TG 26:1_16:0_18:1

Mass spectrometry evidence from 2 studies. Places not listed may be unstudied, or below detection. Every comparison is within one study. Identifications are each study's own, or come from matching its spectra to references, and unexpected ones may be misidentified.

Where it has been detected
• superior frontal grey matter (Homo sapiens): 1 study
• superior frontal white matter (Homo sapiens): 1 study
• superior parietal grey matter (Homo sapiens): 1 study
• superior parietal white matter (Homo sapiens): 1 study
• MIA PaCa-2 cells (Homo sapiens): 1 study